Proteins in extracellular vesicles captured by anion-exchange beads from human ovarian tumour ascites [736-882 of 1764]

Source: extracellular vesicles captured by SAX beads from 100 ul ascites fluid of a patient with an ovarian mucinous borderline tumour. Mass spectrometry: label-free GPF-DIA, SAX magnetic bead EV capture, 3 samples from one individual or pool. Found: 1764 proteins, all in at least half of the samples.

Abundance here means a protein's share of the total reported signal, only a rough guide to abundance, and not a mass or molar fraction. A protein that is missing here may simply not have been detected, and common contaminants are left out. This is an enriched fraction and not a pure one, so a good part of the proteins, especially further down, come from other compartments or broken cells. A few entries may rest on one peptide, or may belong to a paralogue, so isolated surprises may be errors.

  NUCB1 (Nucleobindin-1)	51 ppm, annotated in: Golgi and cytoplasm
  IMMT (MICOS complex subunit MIC60)	50 ppm, annotated in: mitochondrion
  CNP (2',3'-cyclic-nucleotide 3'-phosphodiesterase)	50 ppm, annotated in: membrane and melanosome
  ILF2 (Interleukin enhancer-binding factor 2)	50 ppm, annotated in: nucleus and nucleolus
  S100P (Protein S100-P)	50 ppm, annotated in: nucleus and cytoplasm
  CFI (Complement factor I)	50 ppm, annotated in: secreted and extracellular space
  PSMD2 (26S proteasome non-ATPase regulatory subunit 2)	50 ppm
  PFKL (ATP-dependent 6-phosphofructokinase, liver type)	50 ppm, annotated in: cytoplasm
  RANGAP1 (Ran GTPase-activating protein 1)	49 ppm, annotated in: cytoplasm and nucleus
  EHD1 (EH domain-containing protein 1)	49 ppm, annotated in: recycling endosome membrane and early endosome membrane
  TXN (Thioredoxin)	49 ppm, annotated in: nucleus and cytoplasm
  SAR1A (Small COPII coat GTPase SAR1A)	49 ppm, annotated in: endoplasmic reticulum and Golgi
  MDH1 (Malate dehydrogenase, cytoplasmic)	49 ppm, annotated in: cytoplasm and cytosol
  RPS26 (Small ribosomal subunit protein eS26)	49 ppm, annotated in: cytoplasm and cytosol
  GOLIM4 (Golgi integral membrane protein 4)	49 ppm, annotated in: Golgi and endosome membrane
  SARS1 (Serine--tRNA ligase, cytoplasmic)	49 ppm, annotated in: cytoplasm and nucleus
  SF3B3 (Splicing factor 3B subunit 3)	49 ppm, annotated in: nucleus
  EIF4B (Eukaryotic translation initiation factor 4B)	49 ppm
  RAB7A (Ras-related protein Rab-7a)	48 ppm, annotated in: cytoplasmic vesicle and phagosome membrane
  NUTF2 (Nuclear transport factor 2)	48 ppm, annotated in: cytoplasm and cytosol
  ADGRF5 (Adhesion G protein-coupled receptor F5)	48 ppm, seen in 2 of 3, annotated in: cell membrane
  KRT7 (Keratin, type II cytoskeletal 7)	48 ppm, annotated in: cytoplasm
  SNED1 (Sushi, nidogen and EGF-like domain-containing protein 1)	48 ppm, annotated in: secreted and extracellular space
  RELN (Reelin)	48 ppm, annotated in: secreted and extracellular space
  NPEPPS (Puromycin-sensitive aminopeptidase)	48 ppm, annotated in: cytoplasm and cytosol
  PSMD3 (26S proteasome non-ATPase regulatory subunit 3)	48 ppm
  CIAO2A (Cytosolic iron-sulfur assembly component 2A)	48 ppm, annotated in: cytoplasm
  BTF3 (Transcription factor BTF3)	47 ppm, annotated in: cytoplasm and nucleus
  MVP (Major vault protein)	47 ppm, annotated in: cytoplasm and nucleus
  FUBP1 (Far upstream element-binding protein 1)	47 ppm, annotated in: nucleus
  MATN2 (Matrilin-2)	47 ppm, annotated in: secreted
  CRTAC1 (Cartilage acidic protein 1)	47 ppm, annotated in: secreted and extracellular space
  MMRN2 (Multimerin-2)	47 ppm, annotated in: secreted and extracellular space
  ITGAV (Integrin alpha-V)	47 ppm, annotated in: cell membrane and cell junction
  SERPINB6 (Serpin B6)	46 ppm, annotated in: cytoplasm
  PARK7 (Parkinson disease protein 7)	46 ppm, annotated in: cell membrane and cytoplasm
  USO1 (General vesicular transport factor p115)	46 ppm, annotated in: cytoplasm and cytosol
  CTSF (Cathepsin F)	46 ppm, annotated in: lysosome
  GM2A (Ganglioside GM2 activator)	46 ppm, annotated in: lysosome
  LRRFIP1 (Leucine-rich repeat flightless-interacting protein 1)	46 ppm, annotated in: nucleus and cytoplasm
  ATP1A1 (Sodium/potassium-transporting ATPase subunit alpha-1)	46 ppm, annotated in: cell membrane and basolateral cell membrane
  SND1 (Staphylococcal nuclease domain-containing protein 1)	46 ppm, annotated in: cytoplasm and nucleus
  IGLV1-40 (Immunoglobulin lambda variable 1-40)	46 ppm, annotated in: secreted and cell membrane
  RANBP3 (Ran-binding protein 3)	45 ppm, annotated in: cytoplasm and nucleus
  PSMD7 (26S proteasome non-ATPase regulatory subunit 7)	45 ppm
  FAM120A (Constitutive coactivator of PPAR-gamma-like protein 1)	45 ppm, annotated in: cytoplasm and cell membrane
  RIC8A (Chaperone Ric-8A)	45 ppm, annotated in: cytoplasm and cell cortex
  PPM1G (Protein phosphatase 1G)	45 ppm, annotated in: cytoplasm and membrane
  SNX1 (Sorting nexin-1)	45 ppm, annotated in: endosome membrane and Golgi
  RPL35A (Large ribosomal subunit protein eL33)	45 ppm, annotated in: cytoplasm
  DBNL (Drebrin-like protein)	45 ppm, annotated in: cytoplasm and cytoskeleton
  UGDH (UDP-glucose 6-dehydrogenase)	45 ppm
  AP2B1 (AP-2 complex subunit beta)	45 ppm, annotated in: cell membrane and membrane
  COL3A1 (Collagen alpha-1(III) chain)	45 ppm, annotated in: secreted and extracellular space
  CD109 (CD109 antigen)	44 ppm, annotated in: cell membrane
  CTNNA1 (Catenin alpha-1)	44 ppm, annotated in: cytoplasm and cytoskeleton
  IDH1 (Isocitrate dehydrogenase [NADP] cytoplasmic)	44 ppm, annotated in: cytoplasm and cytosol
  RAB2A (Ras-related protein Rab-2A)	44 ppm, annotated in: endoplasmic reticulum and melanosome
  ADH1B (All-trans-retinol dehydrogenase [NAD(+)] ADH1B)	44 ppm, seen in 2 of 3, annotated in: cytoplasm
  UFL1 (E3 UFM1-protein ligase 1)	44 ppm, annotated in: endoplasmic reticulum and cytoplasm
  GNAS (Guanine nucleotide-binding protein G(s) subunit alpha isoforms short)	44 ppm, annotated in: cell membrane
  GALK1 (Galactokinase)	44 ppm
  LAP3 (Cytosol aminopeptidase)	43 ppm, annotated in: cytoplasm
  IGHV3-73 (Immunoglobulin heavy variable 3-73)	43 ppm, seen in 2 of 3, annotated in: secreted and cell membrane
  CPE (Carboxypeptidase E)	43 ppm, annotated in: cytoplasmic vesicle and secretory vesicle
  GNAI3 (Guanine nucleotide-binding protein G(i) subunit alpha-3)	43 ppm, annotated in: cytoplasm and cell membrane
  PRKDC (DNA-dependent protein kinase catalytic subunit)	43 ppm, annotated in: nucleus and nucleolus
  USP9X (Ubiquitin carboxyl-terminal hydrolase 9X)	43 ppm, annotated in: cytoplasm and cytosol
  CHST15 (Carbohydrate sulfotransferase 15)	43 ppm, annotated in: Golgi
  IGKV3D-15 (Immunoglobulin kappa variable 3D-15)	43 ppm, annotated in: secreted and cell membrane
  NAMPT (Nicotinamide phosphoribosyltransferase)	43 ppm, annotated in: nucleus and cytoplasm
  COMP (Cartilage oligomeric matrix protein)	42 ppm, annotated in: secreted and extracellular space
  BLVRA (Biliverdin reductase A)	42 ppm, annotated in: cytoplasm and cytosol
  COL11A1 (Collagen alpha-1(XI) chain)	42 ppm, annotated in: secreted and extracellular space
  PLEC (Plectin)	42 ppm, annotated in: cytoplasm and cytoskeleton
  BCHE (Cholinesterase)	42 ppm, annotated in: secreted
  TPM3 (Tropomyosin alpha-3 chain)	42 ppm, annotated in: cytoplasm and cytoskeleton
  PRKAR2A (cAMP-dependent protein kinase type II-alpha regulatory subunit)	42 ppm, annotated in: cytoplasm and cell membrane
  UBE2R2 (Ubiquitin-conjugating enzyme E2 R2)	42 ppm
  ANXA11 (Annexin A11)	42 ppm, annotated in: cytoplasm and melanosome
  SSRP1 (FACT complex subunit SSRP1)	42 ppm, annotated in: nucleus and nucleolus
  CHD4 (Chromodomain-helicase-DNA-binding protein 4)	42 ppm, annotated in: nucleus and cytoplasm
  ALDH1A2 (Retinal dehydrogenase 2)	42 ppm, annotated in: cytoplasm
  RNH1 (Ribonuclease inhibitor)	41 ppm, annotated in: cytoplasm and nucleus
  CSE1L (Exportin-2)	41 ppm, seen in 2 of 3, annotated in: cytoplasm and nucleus
  MUC5AC (Mucin-5AC)	41 ppm, annotated in: secreted
  CFL1 (Cofilin-1)	41 ppm, annotated in: nucleus and cytoplasm
  TGM2 (Protein-glutamine gamma-glutamyltransferase 2)	41 ppm, annotated in: cytoplasm and cytosol
  RAP2B (Ras-related protein Rap-2b)	41 ppm, annotated in: recycling endosome membrane
  MMP19 (Matrix metalloproteinase-19)	41 ppm, annotated in: secreted and extracellular space
  CRIP1 (Cysteine-rich protein 1)	41 ppm
  ARPC5 (Actin-related protein 2/3 complex subunit 5)	41 ppm, annotated in: cytoplasm and cytoskeleton
  PPP1CA (Serine/threonine-protein phosphatase PP1-alpha catalytic subunit)	41 ppm, annotated in: cytoplasm and nucleus
  PPIB (Peptidyl-prolyl cis-trans isomerase B)	41 ppm, annotated in: virion and endoplasmic reticulum
  SLC16A1 (Monocarboxylate transporter 1)	40 ppm, annotated in: cell membrane and basolateral cell membrane
  EIF1AX (Eukaryotic translation initiation factor 1A, X-chromosomal)	40 ppm, annotated in: cytoplasm
  RPL23 (Large ribosomal subunit protein uL14)	40 ppm, annotated in: cytoplasm
  HDAC2 (Histone deacetylase 2)	40 ppm, annotated in: nucleus and cytoplasm
  UBR4 (E3 ubiquitin-protein ligase UBR4)	40 ppm, annotated in: cytoplasm and cytoskeleton
  TAGLN (Transgelin)	40 ppm, annotated in: cytoplasm
  RABL6 (Rab-like protein 6)	40 ppm, annotated in: cytoplasm and nucleus
  AP2M1 (AP-2 complex subunit mu)	40 ppm, annotated in: cell membrane and membrane
  EIF3G (Eukaryotic translation initiation factor 3 subunit G)	40 ppm, annotated in: cytoplasm and nucleus
  P4HA2 (Prolyl 4-hydroxylase subunit alpha-2)	40 ppm, annotated in: endoplasmic reticulum
  PSMC6 (26S proteasome regulatory subunit 10B)	40 ppm, annotated in: cytoplasm and nucleus
  PLCH1 (1-phosphatidylinositol 4,5-bisphosphate phosphodiesterase eta-1)	40 ppm, annotated in: cytoplasm and membrane
  GAPVD1 (GTPase-activating protein and VPS9 domain-containing protein 1)	40 ppm, annotated in: membrane and endosome
  LAMA3 (Laminin subunit alpha-3)	40 ppm, annotated in: secreted and extracellular space
  HAPLN3 (Hyaluronan and proteoglycan link protein 3)	40 ppm, annotated in: secreted and extracellular space
  CHL1 (Neural cell adhesion molecule L1-like protein)	40 ppm, annotated in: cell membrane and secreted
  ACTR1A (Alpha-centractin)	40 ppm, annotated in: cytoplasm and cytoskeleton
  LGALS3 (Galectin-3)	39 ppm, annotated in: cytoplasm and nucleus
  HLA-B (HLA class I histocompatibility antigen, B alpha chain)	39 ppm, annotated in: cell membrane and endoplasmic reticulum
  WASHC5 (WASH complex subunit 5)	39 ppm, annotated in: cytoplasm and cytosol
  HLA-A (HLA class I histocompatibility antigen, A alpha chain)	39 ppm, annotated in: cell membrane and endoplasmic reticulum
  NAGK (N-acetyl-D-glucosamine kinase)	39 ppm
  DCTN1 (Dynactin subunit 1)	39 ppm, annotated in: cytoplasm and cytoskeleton
  HLA-DRA (HLA class II histocompatibility antigen, DR alpha chain)	39 ppm, annotated in: cell membrane and endoplasmic reticulum
  RUVBL1 (RuvB-like 1)	39 ppm, annotated in: nucleus and nucleoplasm
  ELANE (Neutrophil elastase)	39 ppm, annotated in: cytoplasmic vesicle and phagosome
  NT5E (5'-nucleotidase)	39 ppm, annotated in: cell membrane
  IFIH1 (Interferon-induced helicase C domain-containing protein 1)	39 ppm, seen in 2 of 3, annotated in: cytoplasm and nucleus
  NME2 (Nucleoside diphosphate kinase B)	39 ppm, annotated in: cytoplasm and cell projection
  GFPT1 (Glutamine--fructose-6-phosphate aminotransferase [isomerizing] 1)	39 ppm
  RPS20 (Small ribosomal subunit protein uS10)	39 ppm, annotated in: cytoplasm
  VARS1 (Valine--tRNA ligase)	39 ppm
  DYNC1H1 (Cytoplasmic dynein 1 heavy chain 1)	39 ppm, annotated in: cytoplasm and cytoskeleton
  CRB2 (Protein crumbs homolog 2)	39 ppm, annotated in: apical cell membrane and cytoplasm
  PLA2G4A (Cytosolic phospholipase A2)	38 ppm, annotated in: cytoplasm and Golgi
  FLNC (Filamin-C)	38 ppm, annotated in: cytoplasm and membrane
  XRCC6 (X-ray repair cross-complementing protein 6)	38 ppm, annotated in: nucleus and chromosome
  COPS2 (COP9 signalosome complex subunit 2)	38 ppm, annotated in: cytoplasm and nucleus
  CACYBP (Calcyclin-binding protein)	38 ppm, seen in 2 of 3, annotated in: nucleus and cytoplasm
  ACSL1 (Long-chain-fatty-acid--CoA ligase 1)	38 ppm, annotated in: mitochondrion and peroxisome
  CSTB (Cystatin-B)	38 ppm, annotated in: cytoplasm and nucleus
  LMNB1 (Lamin-B1)	38 ppm, annotated in: nucleus
  VPS35 (Vacuolar protein sorting-associated protein 35)	38 ppm, annotated in: cytoplasm and membrane
  ITGB2 (Integrin beta-2)	38 ppm, annotated in: cell membrane and membrane raft
  AHCYL1 (S-adenosylhomocysteine hydrolase-like protein 1)	38 ppm, annotated in: endoplasmic reticulum and cytoplasm
  ATG3 (Ubiquitin-like-conjugating enzyme ATG3)	38 ppm, annotated in: cytoplasm
  EPS15 (Epidermal growth factor receptor substrate 15)	38 ppm, annotated in: cytoplasm and cell membrane
  BIN2 (Bridging integrator 2)	38 ppm, annotated in: cytoplasm and cell projection
  KPNA3 (Importin subunit alpha-4)	38 ppm, annotated in: cytoplasm and nucleus
  APOC4 (Apolipoprotein C-IV)	38 ppm, seen in 2 of 3, annotated in: secreted
  CORO1C (Coronin-1C)	37 ppm, annotated in: cell membrane and cell projection
  FBLN5 (Fibulin-5)	37 ppm, annotated in: secreted and extracellular space
  PLS3 (Plastin-3)	37 ppm, annotated in: cytoplasm